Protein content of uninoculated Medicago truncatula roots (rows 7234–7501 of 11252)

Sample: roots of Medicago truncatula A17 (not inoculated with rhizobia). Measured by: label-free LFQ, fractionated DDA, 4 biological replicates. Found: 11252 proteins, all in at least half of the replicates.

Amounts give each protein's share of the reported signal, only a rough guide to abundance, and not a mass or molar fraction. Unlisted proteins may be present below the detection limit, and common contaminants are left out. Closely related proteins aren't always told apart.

gene_or_accession	name	amount (ppm)	detected_in
25484017	E3 ubiquitin-protein ligase	12	4/4
25497703	MAPK phosphatase	12	4/4
G7L4P7	Uncharacterized protein	12	4/4
25502342	Peptidyl-prolyl cis-trans isomerase	12	4/4
11445273	Drug resistance transporter-like ABC domain protein	12	4/4
11434871	Phytochromobilin:ferredoxin oxidoreductase	11	4/4
MTR_7g406970	NADPH-dependent diflavin oxidoreductase 1	11	4/4
11421498	Putative amino acid transporter, transmembrane domain-containing protein	11	4/4
MTR_2g438210	Phospholipid/glycerol acyltransferase family protein	11	4/4
25500933	Eukaryotic translation initiation factor 3 subunit G	11	4/4
25487689	Tyrosine/nicotianamine family aminotransferase	11	4/4
11425000	Cyclin-dependent kinase	11	4/4
G7JWB6	Bromodomain associated domain-containing protein	11	4/4
25497898	SGF29 tudor-like domain protein	11	4/4
11445883	Alpha/beta-hydrolase superfamily protein	11	4/4
11412906	Neutral amino acid transporter	11	4/4
25486477	Mechanosensitive ion channel protein	11	4/4
25480086	Glycoside hydrolase family 18 protein	11	4/4
11430654	Import inner membrane translocase subunit TIM22	11	4/4
MTR_3g099120	Non-specific phospholipase C4	11	4/4
25496261	Choline/ethanolamine kinase	11	4/4
25501779	Peptidylprolyl isomerase	11	4/4
A0A072U2U0	Very-long-chain (3R)-3-hydroxyacyl-CoA dehydratase	11	4/4
25481896	Uncharacterized protein	11	4/4
A0A072VSD2	C2H2 zinc finger protein, putative	11	4/4
25494374	Acetyltransferase (GNAT) domain protein	11	4/4
MTR_5g021080	NB-ARC domain disease resistance protein	11	4/4
SERKL3	LRR receptor-like kinase	11	4/4
G7L0J6	3-5 exonuclease	11	4/4
11445111	DNA polymerase I-like protein	11	4/4
11429959	NOL1/NOP2/sun family protein	11	4/4
11428067	GAGA-binding transcriptional activator BBR/BPC6-like protein	11	4/4
11413511	Histone-lysine N-methyltransferase SUVR5-like protein	11	4/4
11426620	ATP-dependent Clp protease proteolytic subunit	11	3/4
G7INC6	Mo-molybdopterin cofactor sulfurase	11	4/4
11418544	Arp2/3 complex 34 kDa subunit	11	4/4
25486301	Peroxidase	11	4/4
A0A072VYA0	MAP kinase kinase kinase-like protein	11	4/4
MTR_7g107280	Plant organelle RNA recognition domain protein	11	4/4
A0A072VAE0	Lipoxygenase	11	4/4
25502483	Cationic amino acid transporter	11	4/4
11415803	Coronatine-insensitive protein	11	4/4
11418459	NAD-dependent epimerase/dehydratase family protein	11	4/4
G7KFE6	Protein DETOXIFICATION	11	4/4
25482033	DNA-binding protein	11	4/4
11435873	COP9 signalosome complex subunit 1	11	4/4
11407520	Polyol transporter-like protein, putative	11	4/4
A0A072UEJ4	Maternal effect embryo arrest protein	11	4/4
25484157	CLIP-associated protein	11	4/4
11443782	DUF1777 family protein	11	4/4
A0A072V9C2	Myb/SANT-like DNA-binding domain protein	11	4/4
MTR_1g008370	2-(3-amino-3-carboxypropyl)histidine synthase subunit 2	11	4/4
11418309	Cytochrome P450 family protein	11	4/4
11430059	Putative tetratricopeptide-like helical domain, chromatid cohesion factor MAU2	11	4/4
11436454	Cyclin-like F-box protein	11	4/4
11428916	Calcineurin-like metallo-phosphoesterase superfamily protein	11	4/4
MTR_3g096070	Caffeic acid O-methyltransferase	11	4/4
11420505	Glycoside hydrolase family 17 protein	11	4/4
25489546	NHL domain protein	11	4/4
G7LH15	Putative transcription factor C3H family	11	4/4
11429867	Chaperonin CPN60-like protein	11	4/4
A2Q3Y9	50S ribosomal protein L18	11	4/4
11441929	NAD(P)-binding rossmann-fold protein	11	4/4
MTR_3g083500	Mediator of RNA polymerase II transcription subunit 13	11	4/4
G7IUA4	CCR4-NOT transcription complex subunit 2	11	4/4
11426658	Purple acid phosphatase	11	4/4
G7JEW2	F-box protein SKIP16	11	4/4
A0A072TN75	Angiotensin-converting enzyme 2	11	4/4
25489751	Transmembrane protein, putative	11	4/4
25501522	Histone-lysine N-methyltransferase, suvh protein, putative	11	4/4
11406196	LRR receptor-like kinase	11	4/4
11428042	Ataxin-3 protein	11	4/4
MTR_4g022610	Putative sterol 3-beta-glucosyltransferase	11	4/4
11417687	General substrate transporter	11	4/4
MTR_8g075040	ABC transporter family F protein PpABCF protein	11	4/4
11409834	Pentatricopeptide (PPR) repeat protein	11	4/4
A0A072U2R3	Sugar porter (SP) family MFS transporter	11	4/4
11414446	Sugar transporter	11	4/4
G7JUA9	Ypt/Rab-GAP domain of gyp1p superfamily protein	11	4/4
11413431	Eyes absent-like protein	11	4/4
11424352	ATP-dependent RNA helicase DHX37-like protein, putative	11	4/4
11423197	Plant/F21F14-40 protein	11	4/4
25487888	Kinase 1B	11	4/4
G7KWL3	Phosphatidylglycerolphosphate synthase	11	4/4
11416011	Cytochrome c1, heme protein	11	4/4
A0A072V081	Prolyl 4-hydroxylase alpha-like protein	11	4/4
11414690	Putative oxidoreductase	11	4/4
25500609	Heavy metal transporter MTP1	11	4/4
25502163	Putative PMR5 domain, PC-Esterase	11	4/4
A0A072TSW4	Cytokinin receptor histidine kinase	11	4/4
25482451	Methyltransferase	11	4/4
11431912	dCTP pyrophosphatase 1	11	4/4
25494012	Putative oxidoreductase	11	4/4
11445385	UPF0481 plant-like protein	11	4/4
MTR_1g114270	DUF810 family protein	11	4/4
MTR_4g068110	Reticulon-like protein	11	4/4
11417309	Nucleotide-diphospho-sugar transferase family protein	11	4/4
A0A072TKF7	Elongator complex protein	11	4/4
25489042	Uncharacterized protein	11	4/4
11417575	DNA-binding SAP	11	4/4
25492127	Anaphase-promoting complex subunit 11 RING-H2 finger protein	11	2/4
25483051	Heavy meromyosin-like protein, putative	11	4/4
MTR_2g036040	D-aminoacyl-tRNA deacylase	11	4/4
25501921	MFS transporter	11	4/4
11434958	Putative nucleotide-binding alpha-beta plait domain-containing protein	11	4/4
G7J3V6	Mediator of RNA polymerase II transcription subunit 30, putative	11	4/4
25486347	Short-chain dehydrogenase/reductase family protein	11	4/4
11414497	Transmembrane protein, putative	11	4/4
11414978	Methyltransferase	11	4/4
25498625	Plant/K8E10-2 protein	11	4/4
G7K9G7	Thioredoxin-like protein	11	4/4
G7JTT1	Cyclin-dependent kinase	11	4/4
11429039	Nucleotide exchange factor SIL1	11	4/4
MTR_0126s0080	BZIP family transcription factor	11	4/4
25480849	C2 calcium/lipid-binding and GRAM domain protein	11	4/4
25490433	Putative transcription factor C3H family	11	4/4
11432489	Uncharacterized protein	11	4/4
11421956	CAP, cysteine-rich secretory protein, antigen 5	11	4/4
11430027	Putative transcription factor interactor and regulator LIM family	11	4/4
11434764	Cytosine/purine uracil thiamine allantoin permease	11	4/4
G7IHV3	Uncharacterized protein	11	4/4
25496619	Protein DETOXIFICATION	11	4/4
11410884	60S ribosomal protein L7	11	4/4
11423544	ADP-ribosylation factor-like protein A1B	11	4/4
MTR_7g059150	Heat shock protein 70 (HSP70)-interacting protein, putative	11	4/4
11419168	Armadillo/beta-catenin-like repeat protein	11	4/4
MTR_2g438720	Ankyrin repeat plant-like protein	11	4/4
A9YWR4	DNA-binding protein, putative	11	4/4
25493789	60 kDa inner membrane protein	11	4/4
G7JBG4	Zn-finger, RanBP-type, containing protein	11	4/4
11416679	ADP/ATP carrier protein	11	4/4
25487257	Putative tRNA dimethylallyltransferase	11	4/4
25487729	Putative small GTPase superfamily, P-loop containing nucleoside triphosphate hydrolase	11	4/4
25499608	Pectinesterase	11	4/4
11420835	Dormancy/auxin associated protein	11	4/4
25500333	Putative sterile alpha motif/pointed domain-containing protein	11	4/4
A0A072V6H2	Putative adenosinetriphosphatase	11	4/4
A0A072VAG8	Putative E3 ubiquitin-protein ligase MARCH	11	4/4
11432455	Anaphase-promoting complex subunit 5	11	4/4
A0A072UR36	Prephenate dehydrogenase	11	4/4
A0A072V8J5	Actin-related protein ARP4	11	4/4
25491169	Plastid lipid-associated protein	11	4/4
25499375	Cytochrome P450 family protein	11	4/4
25501501	Phospholipid-transporting ATPase	11	4/4
MTR_3g118525	N-acetylglucosaminyltransferase I	11	4/4
25485210	XS domain protein	11	4/4
11431015	Putative sugar phosphate transporter domain-containing protein	11	4/4
11410770	Hypoxia-responsive family protein	11	3/4
A0A072V106	Wound-responsive family protein	11	4/4
11419190	Alpha-amylase	11	4/4
G7LBB0	Putative small GTPase superfamily, sigma-54 interaction domain, ATP-binding site 1	11	4/4
11414620	Pre-mRNA-splicing factor ini1	11	4/4
11425339	Putative transcription factor YEATS family	11	4/4
25493484	tRNA-dihydrouridine synthase	11	4/4
11427859	Putative UDP-glucuronosyl/UDP-glucosyltransferase	11	4/4
11405402	Myb DNA-binding domain protein	11	4/4
11429111	Putative F-box domain, leucine-rich repeat domain, L domain-containing protein	11	4/4
A0A072U473	Acetyltransferase (GNAT) domain protein	11	3/4
MTR_4g085930	Glucose-6-phosphate 1-dehydrogenase	11	4/4
11442205	Embryo defective 1381 protein	11	4/4
25483637	RNA polymerase II subunit B1 CTD phosphatase RPAP2, putative	11	4/4
11420503	Ubiquitin system component CUE protein	11	3/4
11413329	Uncharacterized protein	11	4/4
25499176	Uncharacterized protein	11	4/4
11444837	LRR and NB-ARC domain disease resistance protein	11	4/4
MTR_4g116370	Putative ubiquitin	11	4/4
25491322	Peptide deformylase	11	4/4
11431177	Putative nucleotide-binding alpha-beta plait domain-containing protein	11	4/4
11406501	Putative ribosome biogenesis protein BRX1	11	4/4
25500881	Calmodulin-binding heat-shock protein	11	4/4
CDC16	Anaphase promoting complex protein	11	4/4
11435791	Putative U3 small nucleolar RNA-associated protein	11	4/4
25493071	Cytochrome P450 family flavone synthase	11	4/4
25485659	F-box/LRR protein	11	4/4
A0A072THP7	Cell number regulator-like protein	11	3/4
25479439	Putative GLTSCR protein region	11	4/4
11423023	Arginine N-methyltransferase, putative	11	4/4
11418791	Anthocyanin 5-aromatic acyltransferase	11	4/4
11442907	Putative CRIB domain-containing protein	11	4/4
11439564	Glycoside hydrolase family 1 protein	11	4/4
G7JPD8	Serine/Threonine kinase family protein	11	4/4
11441091	Uncharacterized protein	11	4/4
MTR_5g088337	Ribonuclease H superfamily polynucleotidyl transferase	11	4/4
MTR_4g058860	Nucleotide/sugar transporter family protein	11	4/4
11413629	Nucleolar RNA-associated protein, putative	11	4/4
25502432	Putative transcription factor C3H family	11	4/4
G7JKA0	Zinc finger C-x8-C-x5-C-x3-H type protein	11	4/4
11438622	Ribosome silencing factor	11	4/4
11421313	Anaphase-promoting complex subunit 4	11	4/4
11434453	GRAS family transcription factor	11	4/4
25481952	PPPDE thiol peptidase family protein, putative	11	4/4
11445626	DUF1365 family protein	11	4/4
A0A072U3A4	ABC transporter family protein	11	4/4
MTR_4g067050	Gamma-secretase subunit Aph-1, putative	11	3/4
11410964	Bystin, putative	11	4/4
11430828	Myb-like transcription factor family protein	11	4/4
11416095	Alpha-galactosidase	11	4/4
11439781	Putative FMN-binding split barrel	11	4/4
MTR_8g033430	Uncharacterized protein	11	4/4
MTR_4g075050	Peter Pan-like protein	11	4/4
25482764	Putative nucleotide-binding alpha-beta plait domain-containing protein	11	4/4
11432974	Uncharacterized protein	11	4/4
MTR_1g014190	Protein phosphatase 2C-like protein	11	4/4
11419525	Lipid transfer protein	11	4/4
11419800	CAP, cysteine-rich secretory protein, antigen 5	11	4/4
25487201	Integral membrane family protein	11	4/4
25490265	DnaJ domain-containing protein	11	4/4
11435761	Maternal effect embryo arrest protein	11	2/4
11417205	DUF1645 family protein	11	4/4
25495825	Putative valine--tRNA ligase	11	4/4
G7LEQ2	Paired amphipathic helix SIN3-like protein	11	4/4
A0A072U144	Titan9, putative	11	4/4
A0A072US56	WD repeat protein DWA1	11	4/4
11415887	Glycine cleavage T-protein aminomethyltransferase	11	4/4
MTR_1g112820	Translation initiation factor IF-3	11	4/4
11430086	4-hydroxy-tetrahydrodipicolinate synthase	11	3/4
A0A072V6S4	Malectin/receptor-like kinase family protein	11	4/4
G7KGC7	FMP32-like protein	11	4/4
25492146	Putative S2P endopeptidase	11	4/4
11410962	Glycoside hydrolase family 18 protein	11	4/4
A0A072UBU3	Putative PA domain, presenilin/signal peptide peptidase	11	4/4
25500706	GDP-Man:Man(3)GlcNAc(2)-PP-Dol alpha-1,2-mannosyltransferase	11	4/4
11410156	Uncharacterized protein	11	4/4
11407765	DNA helicase	11	4/4
G7JMT3	Calmodulin-binding transcription activator	11	4/4
A0A072TXF3	Ribulose bisphosphate carboxylase small chain	11	4/4
MTR_1g007390	Auxin-independent growth promoter-like protein	11	4/4
A0A072UTP6	Pmr5/Cas1p GDSL/SGNH-like acyl-esterase family protein	11	4/4
MTR_4g094502	Pentatricopeptide (PPR) repeat protein	11	4/4
11418888	Ferredoxin-like protein	11	4/4
G7JQG1	E3 SUMO-protein ligase SIZ1	11	4/4
A0A072UGS9	Serine/Threonine kinase family protein	11	4/4
MTR_4g057605	Methyltransferase 21D-like protein	11	4/4
G7LC99	BolA family transcriptional regulator	11	4/4
A0A072UMF6	MAP kinase kinase kinase	11	4/4
11427000	INO80 complex subunit C	11	4/4
11422411	Putative STAR protein, homodimerization region	11	4/4
G7IFT9	Vesicle transporter Sec20, putative	11	4/4
11438168	Kunitz type trypsin inhibitor / Alpha-fucosidase	11	4/4
A0A072VBT6	Putative non-specific protein-tyrosine kinase RLK-Pelle-LRR-V family	11	4/4
11422700	Transmembrane protein, putative	11	4/4
11430217	Mediator of RNA polymerase II transcription subunit 15a, putative	11	4/4
11407996	Putative tRNA (Guanine(9)-N(1))-methyltransferase	11	4/4
11436596	Putative TRAM/LAG1/CLN8 domain-containing protein	11	4/4
25494344	ATP-dependent 6-phosphofructokinase	11	4/4
25494393	Glycerol-3-phosphate acyltransferase	11	4/4
G7JHR5	Transmembrane protein, putative	11	4/4
G7K0T2	ATP-dependent zinc metalloprotease FTSH protein	11	4/4
MTR_4g085820	Endonuclease or glycosyl hydrolase	11	4/4
25494380	All-trans-retinol 13,14-reductase	11	4/4
11423374	Geranylgeranyl pyrophosphate synthase	11	4/4
11425082	AT-hook motif nuclear-localized protein	11	4/4
G7JDY4	Plant/F17J16-140 protein	11	3/4
11416384	Polyamine oxidase	11	4/4
25495289	Aldose 1-epimerase	11	4/4
11431337	ABC-2 and plant PDR ABC-type transporter family protein	11	4/4
11428291	CHD5-like protein	11	3/4
A0A072VF33	Polyadenylate-binding protein RBP47C	11	4/4
11422360	Myotubularin-like phosphatase II-like protein	11	4/4
G7LCS5	Putative transcription factor WD40-like family	11	4/4
A0A072V7S2	ATP-dependent zinc metalloprotease FTSH protein	11	4/4
A0A072U140	Disease resistance protein (TIR-NBS-LRR class)	11	4/4
G7L7W3	Putative tripeptidyl-peptidase II	11	4/4
11425857	Putative transcription elongation factor S-II, central domain-containing protein	11	4/4
A0A072U4M3	Sulfite exporter TauE/SafE family protein	11	4/4
11410613	Cytochrome P450 family-dependent fatty acid hydroxylase	10	4/4
G7LDQ5	Oligopeptide transporter OPT family protein	10	4/4
25482881	DNA topoisomerase I	10	4/4